**Hmbs (Porphobilinogen deaminase), Mus musculus [P22907]**

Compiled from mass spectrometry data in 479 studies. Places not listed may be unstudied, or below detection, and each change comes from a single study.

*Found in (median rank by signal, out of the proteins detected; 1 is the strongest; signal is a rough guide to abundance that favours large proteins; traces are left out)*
reticulocytes | no. 60 of 2000 (1 study)
immortalized macrophages | no. 260 of 4900 (1 study)
femur | no. 300 of 6200 (1 study)
forearm bone | no. 320 of 6400 (1 study)
pelvis | no. 330 of 6100 (1 study)
bone marrow | no. 330 of 2600 (5 studies, 190 to 1500)
calvaria | no. 490 of 4600 (1 study)
embryo head | no. 790 of 7400 (1 study)
spleen | no. 780 of 7000 (10 studies, middle half 280 to 1200)
spermatocytes | no. 830 of 7000 (1 study)
mini-oocytes | no. 800 of 6000 (1 study)
blood plasma | no. 520 of 2400 (1 study)
preCFU-E bone marrow progenitors | no. 710 of 4400 (1 study)
fetal liver HSPCs | no. 800 of 3800 (1 study)
spermatogonia | no. 1000 of 5900 (2 studies, 880 to 1200)
preMegE bone marrow progenitors | no. 910 of 4200 (1 study)
CGR8 cells | no. 1200 of 6000 (1 study)
neuroblastoma tumor | no. 1400 of 8200 (2 studies, 1300 to 1400)
blood progenitor cells | no. 1400 of 8300 (1 study)
LM3 cells | no. 1200 of 5800 (1 study)
pluripotent stem cells | no. 1400 of 7000 (1 study)
posterior presomitic mesoderm | no. 1400 of 7400 (1 study)
anterior presomitic mesoderm | no. 1400 of 7500 (1 study)
iKras PDAC cells | no. 1200 of 5100 (1 study)
somites | no. 1500 of 7500 (1 study)
induced regulatory T cells | no. 1100 of 3800 (1 study)
B16-F10 cells | no. 1500 of 7400 (1 study)
head | no. 1400 of 5800 (1 study)
gastruloids | no. 1300 of 5000 (1 study)
embryonic stem cells | no. 1300 of 4900 (24 studies, middle half 1200 to 1700)
MH22a cells | no. 1500 of 6300 (1 study)
neocortex | no. 1400 of 5100 (1 study)
bEnd.3 cells | no. 1400 of 5300 (2 studies, 1200 to 1700)
forepaw | no. 1200 of 3500 (1 study)
leukemia stem cells | no. 1600 of 6100 (2 studies, 970 to 2100)
muscle-tendon junction | no. 1200 of 3400 (1 study)
granulosa cells | no. 1100 of 3200 (1 study)
IMG microglial cells | no. 1800 of 7700 (2 studies, 1600 to 2000)
preosteoclasts | no. 1500 of 5600 (1 study)
lens | no. 1100 of 3100 (2 studies, 750 to 1500)
cytotoxic T cells | no. 1700 of 6600 (5 studies, 1200 to 2200)
lineage-negative bone marrow cells | no. 1300 of 4000 (1 study)
ML-1 cells | no. 1800 of 7000 (1 study)
heart left ventricle | no. 1400 of 4200 (5 studies, 940 to 2800)
full-grown oocytes | no. 1400 of 4200 (1 study)
NSC-34 cells | no. 1700 of 6300 (1 study)
right atrium | no. 1600 of 5500 (1 study)
cochlea | no. 800 of 1300 (1 study)
retinal progenitor cells | no. 1600 of 4700 (1 study)
AML cells | no. 1700 of 5600 (1 study)
liver sinusoidal endothelial cells | no. 1800 of 6500 (1 study)
embryonic cerebral cortex | no. 1800 of 6200 (2 studies, 1100 to 2500)
T-cell blasts | no. 1500 of 4100 (1 study)
back skin | no. 1400 of 3600 (1 study)
heart infarct border zone | no. 1300 of 2900 (1 study)
BV-2 cells | no. 2100 of 7100 (2 studies, 1500 to 2600)
blood basophils | no. 1500 of 3700 (1 study)
cortical cultures | no. 1600 of 4200 (1 study)
lung adenocarcinoma cells | no. 1900 of 5500 (1 study)
activated splenocytes | no. 1800 of 5000 (1 study)
cortical cultures (Mus musculus with Human alphaherpesvirus 1) | no. 1600 of 4100 (1 study)
CD8+ T cells | no. 2000 of 6500 (14 studies, middle half 1800 to 2400)
right ventricle | no. 1800 of 5000 (2 studies, 1500 to 2000)
rectus femoris muscle | no. 1300 of 2700 (1 study)
liver | no. 1800 of 5100 (75 studies, middle half 1400 to 2200)
muscle stem cells | no. 2100 of 6900 (1 study)
round spermatids | no. 2000 of 6100 (2 studies, 1900 to 2100)
brown adipose tissue | no. 1700 of 4600 (9 studies, middle half 1300 to 2300)
Ba/F3 cells | no. 1800 of 4900 (3 studies, 1200 to 1900)
visceral adipose tissue | no. 2000 of 6300 (2 studies, 1300 to 2700)
lung fibroblasts | no. 2200 of 7100 (1 study)
lymph node T cells | no. 2200 of 7000 (1 study)
activated T cells | no. 1300 of 2300 (1 study)
tenocytes | no. 2100 of 6200 (1 study)
testis | no. 2000 of 5500 (8 studies, middle half 1700 to 2100)
oocytes and preimplantation embryos | no. 1400 of 2600 (1 study)
CLU177 cells | no. 1700 of 4100 (1 study)
blastocyst | no. 1800 of 4400 (3 studies, 1600 to 3800)
N9 microglia | no. 2200 of 6300 (1 study)
lens fiber cells | no. 1300 of 2300 (1 study)
adipose tissue | no. 2200 of 6500 (1 study)
RAW264.7 cells | no. 2000 of 5300 (3 studies, 1400 to 3000)
immortalized bone marrow-derived macrophages | no. 1800 of 4400 (5 studies, 1500 to 2100)
NIH-3T3 cells | no. 2000 of 5300 (6 studies, 1800 to 3500)
ovary | no. 2300 of 6900 (2 studies, 2000 to 2600)
blood myeloid cells | no. 2200 of 6000 (1 study)
γδT17 cells | no. 2200 of 6100 (1 study)
epididymal white adipose tissue | no. 2000 of 4800 (5 studies, 1400 to 2700)
activated B cells | no. 2500 of 7800 (2 studies, 2100 to 2900)
cancer-associated fibroblasts | no. 2100 of 5500 (1 study)
muscle | no. 1700 of 3500 (2 studies, 1600 to 1800)
CD4+ T cells | no. 2400 of 7100 (7 studies, 1100 to 3100)
gonadal white adipocytes | no. 2500 of 7600 (1 study)
quadriceps muscle | no. 1900 of 4200 (2 studies, 750 to 3000)
splenic red pulp macrophages | no. 2300 of 6400 (1 study)
MutuDC cells | no. 2300 of 6400 (1 study)
Hoxb8 progenitor cells | no. 2000 of 4800 (1 study)
pancreatic cancer cells | no. 2500 of 7100 (1 study)
subcutaneous adipose tissue | no. 2300 of 6200 (2 studies, 1800 to 2800)
heart | no. 1800 of 3900 (23 studies, middle half 1500 to 2300)
BMA3.1A7 cells | no. 2200 of 5500 (1 study)
C2C12 cells | no. 2300 of 6100 (2 studies)
subcutaneous white adipose tissue | no. 2500 of 6900 (2 studies, 2200 to 2700)
hepatocytes | no. 2400 of 6600 (3 studies, 990 to 2700)
bone marrow-derived macrophages | no. 2400 of 6100 (9 studies, middle half 1800 to 2800)
Pfa1 cells | no. 1900 of 4100 (1 study)
lung | no. 2400 of 6300 (15 studies, middle half 2300 to 3400)
primary myoblasts | no. 2400 of 6000 (1 study)
J774A.1 cells | no. 2400 of 5900 (1 study)
kidney tubules | no. 2400 of 6100 (2 studies)
left ventricle | no. 2200 of 4900 (4 studies, 1400 to 3000)
peritoneal macrophages | no. 2600 of 6800 (1 study)
lung neutrophils | no. 2000 of 4200 (1 study)
fibroblasts | no. 2500 of 6400 (2 studies, 1800 to 3200)
macrophages | no. 2300 of 5500 (2 studies, 2300 to 2400)
tendon | no. 1900 of 3600 (1 study)
pancreatic islets | no. 2700 of 7200 (4 studies, 2300 to 3400)
sublingual gland | no. 2000 of 3900 (1 study)
diaphragm | no. 2500 of 6100 (1 study)
Th17 cells | no. 2200 of 4600 (2 studies, 1800 to 2500)
cardiac outflow tract | no. 2500 of 6200 (1 study)
B cells | no. 2600 of 6800 (2 studies, 2200 to 3100)
cultured microglia | no. 2700 of 7000 (1 study)
cortical astrocytes | no. 2600 of 6500 (1 study)
NCU10K cells | no. 1900 of 3600 (1 study)
B16 cells | no. 2400 of 5600 (1 study)
jejunum | no. 2900 of 7600 (2 studies, 2200 to 3500)
colon (Mus musculus with Citrobacter rodentium) | no. 2300 of 4700 (1 study)
skeletal muscle | no. 1900 of 3200 (8 studies, middle half 1600 to 2500)
submandibular gland | no. 2100 of 3900 (1 study)
left atrium | no. 2400 of 5300 (2 studies, 1800 to 3000)
Th2 cells | no. 2800 of 7200 (2 studies, 2600 to 3100)
hematopoietic progenitor cells | no. 2700 of 6600 (1 study)
small intestine | no. 2800 of 6900 (1 study)
pancreatic cancer organoids | no. 2400 of 5100 (1 study)
small cell lung cancer cells | no. 2600 of 5700 (1 study)
synovial fluid cells | no. 1900 of 3100 (1 study)
T cells | no. 2700 of 6100 (3 studies, 1600 to 4000)
embryo | no. 2600 of 5400 (2 studies, 1800 to 3300)
distal colon | no. 2700 of 6000 (1 study)
mammary tumor cells | no. 1800 of 2700 (1 study)
bone marrow monocytes | no. 2200 of 4100 (1 study)
intestine | no. 2700 of 6000 (4 studies, 760 to 3800)
intestinal organoids | no. 2300 of 4400 (2 studies, 1800 to 2800)
Hoxb8-derived macrophages | no. 2500 of 5100 (2 studies, 2400 to 2600)
pancreatic epithelial cells | no. 2600 of 5400 (1 study)
spinal cord neural stem cells | no. 2600 of 5400 (1 study)
proximal colon | no. 2700 of 5900 (1 study)
bone marrow pro/pre-B cells | no. 2300 of 4200 (1 study)
peritoneal exudate cells | no. 2500 of 4700 (1 study)
bone marrow inflammatory monocytes | no. 2900 of 6700 (1 study)
bone marrow neutrophils | no. 2300 of 4200 (1 study)
pancreas | no. 3100 of 7400 (2 studies, 3000 to 3200)
embryonic fibroblasts | no. 2900 of 6400 (17 studies, middle half 1900 to 3100)
aorta | no. 2500 of 4600 (2 studies, 2300 to 2600)
spinal cord stem cell cultures | no. 2600 of 4900 (1 study)
marginal zone B cells | no. 2600 of 4900 (1 study)
splenic marginal zone B cells | no. 2600 of 4900 (1 study)
paw skin | no. 3100 of 6900 (2 studies, 2900 to 3300)
kidney | no. 2800 of 5800 (20 studies, middle half 1900 to 3100)
Neuro-2a cells | no. 3100 of 6900 (3 studies, 1800 to 3700)
neural stem cells | no. 2400 of 4000 (3 studies, 1500 to 2400)
colon epithelial cells | no. 3100 of 6800 (3 studies, 1800 to 3400)
cortical neurons | no. 2800 of 5500 (5 studies, 2400 to 4500)
lung tumor | no. 2700 of 5000 (2 studies, 2400 to 2900)
alveolar macrophages | no. 2400 of 4000 (1 study)
spinal cord macrophages | no. 3500 of 8400 (1 study)
stomach | no. 3500 of 8000 (2 studies)
Paneth cells (Mus musculus with Salmonella enterica) | no. 2700 of 4600 (1 study)
spleen B cells | no. 3000 of 5900 (2 studies, 2900 to 3200)
ileum | no. 3100 of 6100 (1 study)
cerebellum | no. 3200 of 6600 (3 studies, 2800 to 3900)
cortical neurons (Mus musculus with West Nile virus) | no. 2800 of 4800 (1 study)
peritoneal mast cells | no. 2700 of 4700 (1 study)
liver endothelial cells | no. 2500 of 4100 (1 study)
striatum | no. 3200 of 6500 (5 studies, 2800 to 4400)
LLC cells | no. 3000 of 5500 (1 study)
cortex | no. 3300 of 6700 (1 study)
gastrocnemius muscle | no. 2800 of 4700 (2 studies, 2500 to 3000)
GT1-7 cells | no. 2500 of 3700 (1 study)
soleus muscle | no. 2800 of 4800 (5 studies, 1300 to 3200)
glomerulus | no. 3500 of 7400 (2 studies, 1900 to 5100)
E0771 cells | no. 3200 of 6000 (1 study)
Paneth cells | no. 2800 of 4600 (1 study)
hepatoma cells | no. 3900 of 8600 (1 study)
skin fibroblasts | no. 3100 of 5400 (1 study)
natural killer cells | no. 2800 of 4600 (2 studies, 2700 to 2900)
colon | no. 2900 of 4800 (7 studies, 2100 to 4500)
thalamus | no. 3900 of 8800 (1 study)
cecum | no. 2700 of 4200 (1 study)
hippocampus | no. 3400 of 6600 (8 studies, middle half 2700 to 4200)
MIN6 cells | no. 3900 of 8300 (1 study)
glomeruli | no. 4300 of 9700 (1 study)
Hoxb8-derived neutrophils | no. 2700 of 3900 (1 study)
sciatic nerve | no. 3700 of 7000 (3 studies, 2900 to 3900)
brain | no. 3600 of 6600 (15 studies, middle half 2900 to 4100)
kidney glomerulus | no. 4200 of 8800 (1 study)
forebrain | no. 3900 of 7600 (1 study)
mIMCD3 cells | no. 3300 of 5400 (1 study)
cerebral cortex | no. 3900 of 7200 (3 studies, 2700 to 5000)
thoracic aorta | no. 4100 of 7900 (1 study)
small intestine epithelium | no. 3200 of 4900 (1 study)
microglia | no. 3800 of 6600 (6 studies, 2900 to 4500)
retina | no. 3700 of 6100 (5 studies, 2600 to 3900)
pericytes | no. 3300 of 5000 (1 study)
dorsal root ganglion | no. 4200 of 7900 (3 studies, 3400 to 5000)
thymus | no. 4200 of 7900 (2 studies, 3600 to 4900)
podocytes | no. 4200 of 7400 (1 study)
prefrontal cortex | no. 3800 of 6200 (1 study)
mast cells | no. 4100 of 6600 (1 study)
nucleus accumbens | no. 3700 of 5400 (1 study)
brain endothelial cells | no. 4300 of 7200 (1 study)
neural retina | no. 4100 of 6200 (2 studies, 3300 to 4900)
colon epithelium (Mus musculus with Citrobacter rodentium) | no. 4100 of 6300 (1 study)
hypothalamus | no. 4100 of 6000 (3 studies, 2200 to 4300)
Hepa 1-6 cells | no. 4700 of 7800 (1 study)
gonadal adipose tissue | no. 4300 of 6400 (1 study)
primary neurons | no. 5200 of 9200 (1 study)
intestinal epithelial cells | no. 4700 of 7300 (1 study)
mammary xenograft tumor (Homo sapiens with Mus musculus) | no. 5200 of 8100 (1 study)

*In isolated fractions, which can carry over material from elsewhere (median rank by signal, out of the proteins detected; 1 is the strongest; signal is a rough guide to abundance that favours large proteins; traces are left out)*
MC38 cells, culture medium | no. 450 of 1800 (1 study)
liver, post-nuclear supernatant | no. 790 of 3800 (1 study)
mesothelial cells, cytosol | no. 900 of 4200 (1 study)
gonadal white adipocytes, culture medium | no. 1200 of 6900 (1 study)
embryonic stem cells, nucleus | no. 1100 of 4200 (1 study)
bone marrow, cytoplasm | no. 1400 of 7300 (1 study)
MH-S cells, extracellular vesicles | no. 1200 of 4300 (1 study)
small intestinal epithelial cells, cytosol | no. 1500 of 4900 (1 study)
heart left ventricle, soluble fraction | no. 1700 of 5500 (1 study)
hippocampus, cytosol | no. 2100 of 7800 (1 study)
cerebral cortex, cytosol | no. 2200 of 8200 (1 study)
embryonic stem cells, chromatin | no. 2200 of 7900 (1 study)

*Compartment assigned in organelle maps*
cytoplasm | liver

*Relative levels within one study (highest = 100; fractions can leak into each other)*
liver 100, kidney 52, brain 32
liver 100, kidney 60, brain 34
bone marrow 100, spleen 88, liver 32, gonadal adipose tissue 22, down to brain 10
fractions of neural stem cells: cytosol 100, whole 66, nucleus 23

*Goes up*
primary B cells from mouse lymph nodes, activated in culture; LPS + IL-4 stimulation vs naive: 1.8x (n=3)
B cells purified from lymph nodes of adult C57BL/6 mice; anti-CD40 + IL-4 (40 h) vs naive: 1.8x (n=3)
B cells purified from lymph nodes of adult C57BL/6 mice; anti-IgM (40 h) vs naive: 1.5x (n=3)
B cells purified from lymph nodes of adult C57BL/6 mice; anti-IgM + anti-CD40 (40 h) vs naive: 1.6x (n=3)
B cells purified from lymph nodes of adult C57BL/6 mice; anti-IgM + anti-CD40 + IL-4 (40 h) vs naive: 2.1x (n=3)
B cells purified from lymph nodes of adult C57BL/6 mice; anti-IgM + IL-4 (40 h) vs naive: 1.9x (n=3)
blastocysts from C57BL/6J female x PWK/PhJ male mice, cultured in vitro from 8-cell embryos vs full-grown oocytes of C57BL/6J female mice; blastocyst vs full-grown oocyte: 4.7x (n=2)
CD8+ T cells from wild-type mice; CD3/CD28 stimulation for 48 h vs not stimulated, Foxk1 knockout: 1.5x (n=4)
mouse embryonic fibroblasts and early iPSC colonies during reprogramming with Yamanaka factors; day 3 vs day 0 of reprogramming, wild-type: 1.7x (n=3)
mouse embryonic fibroblasts and early iPSC colonies during reprogramming with Yamanaka factors; day 3 vs day 0 of reprogramming, CYLD-deficient: 1.9x (n=3)
cultured primary mouse mast cells; IL-4 vs untreated: 1.7x (n=4)
cultured primary mouse mast cells; IgE, IL-4 and IL-33 vs untreated: 1.5x (n=4)
CD11b-positive microglia isolated from cerebrum of mice; APP NL-G-F knock-in vs wild type, 12 months old: 1.6x (n=3)
oocyte-like cells (mini-oocytes) induced in culture from mouse embryonic stem cells vs fully grown oocytes collected from ovaries of mice; 4F mini-oocytes (day 21) vs in vivo fully grown oocytes: 2.5x (n=3)
oocyte-like cells (mini-oocytes) induced in culture from mouse embryonic stem cells vs fully grown oocytes collected from ovaries of mice; 8F mini-oocytes (day 21) vs in vivo fully grown oocytes: 3x (n=3)
naive CD4+ T cells purified from spleens of mice; 24 h activation with anti-CD3/CD28 vs resting, young mice: 5.6x (n=3)

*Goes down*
secreted proteins in concentrated culture supernatant of mouse 9091 pancreatic cancer cells; trametinib plus nintedanib (7 days) vs untreated: 2x (n=3)
tibial bone marrow of adult male C57BL/6JCrl mice; adenine-induced chronic kidney disease vs control diet, both vehicle-treated: 1.6x (n=5)
brain of C57BL/6J mice; 4 weeks vs 1 week of age: 1.6x (n=9)
interscapular brown adipose tissue of mice; high-fat diet vs normal chow diet: 1.3x (n=4)
brown adipose tissue of mice; Emc3 knockout vs floxed control: 1.5x (n=3)
primary CD4+ T cells from mice transduced with an empty vector; CD3/CD28 activation for 24 h vs non-stimulated, empty vector: 1.6x (n=4)
primary CD4+ T cells from mice transduced with an empty vector; CD3/CD28 activation for 48 h vs non-stimulated, empty vector: 1.6x (n=4)
EpCAM+ colonic epithelial cells sorted from distal colon of C57BL/6 mice; CRM12 C. rodentium-attached cells (6 dpi) vs uninfected: 1.4x (n=3)
cultured mouse cells with mutant ZNG1 vs cultured mouse cells with wild-type ZNG1; ZNG1 mutant vs wild type, both with Beng50: 2.2x (n=4)
mouse embryonic fibroblasts and early iPSC colonies during reprogramming with Yamanaka factors; CYLD-deficient vs wild-type, day 3 of reprogramming: 3x (n=3)
mouse embryonic fibroblasts and early iPSC colonies during reprogramming with Yamanaka factors; CYLD-deficient vs wild-type, day 4 of reprogramming: 2.9x (n=3)
epididymal visceral white adipose tissue of mice; 4 weeks high-fat diet then 4 weeks chow vs 8 weeks regular chow: 1.5x (n=5)
neutrophils differentiated from mouse Hoxb8 cells for 4 days vs mouse Hoxb8 cell-derived progenitors, before differentiation; day 4 neutrophils vs day 0 progenitors, control cells: 1.7x (n=3)
whole lenses of postnatal day 1 C57BL/6J mice vs whole lenses of embryonic day 15.5 C57BL/6J mice; postnatal day 1 vs embryonic day 15.5, wild type: 2x (n=3)
mouse embryonic fibroblast (MEF) cells; osmotic stress (sucrose 450 mosm/L, 24 h) vs control medium, both mock transfected: 2.9x (n=5)
pancreatic islets of female mice; beta-cell Vps41 knockout vs floxed control: 1.7x (n=3)
spleen of C57BL/6J mice; 4 weeks vs 1 week of age: 2.5x (n=10)
spleen of C57BL/6J mice; 8 weeks vs 4 weeks of age: 3.1x (n=10)

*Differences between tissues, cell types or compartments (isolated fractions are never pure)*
Mus musculus; dorsal spinal cord vs dorsal root ganglia: 1.8x higher (n=6)
fractions of E14 mouse embryonic stem cells; nuclear extract vs cytosolic fraction: 4.4x lower (n=2)
Mus musculus; kidney vs brain: 1.8x higher (n=2)
Mus musculus nuclear extract; kidney vs liver, ZT10: 2.3x lower (n=3)
heart tissue of mice; left atrium vs left ventricle: 1.8x lower (n=3)
Mus musculus; liver vs brain: 3.1x higher (n=2)
Mus musculus; liver vs brain: 3x higher (n=2)
Mus musculus nuclear extract; lung vs liver, ZT7: 1.7x higher (n=3)
mouse neural stem cells; nucleus vs whole cell input: 2.9x lower (n=4)
mouse neural stem cells; nucleus vs cytosol: 4.4x lower (n=4)
Mus musculus T-cell blasts; TIS vs parental cell lysate: 1.9x higher (n=3)
Mus musculus T-cell blasts; exosomes vs parental cell lysate: 1.5x higher (n=3)
Mus musculus T-cell blasts; exosomes vs parental cell lysate: 2.2x higher (n=3)
soleus muscle of mice, dissected into parts; tendon vs central muscle: 2.1x lower (n=4)